Sus scrofa Eukaryotic translation initiation factor 2D (EIF2D) [A0A5G2QS75]

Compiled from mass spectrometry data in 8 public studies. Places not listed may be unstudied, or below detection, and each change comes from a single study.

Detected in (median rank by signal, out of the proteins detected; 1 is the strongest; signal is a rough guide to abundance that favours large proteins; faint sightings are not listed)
pancreatic ductal organoids	#2700 of 8300 (1 study)
pancreas	#2500 of 6500 (2 studies, 1700 to 3300)
ileum	#2100 of 3300 (1 study)
liver	#3200 of 5600 (1 study)
anterior pituitary cells	#3700 of 6400 (1 study)
pituitary gland	#4000 of 6400 (1 study)
lung	#4000 of 6100 (1 study)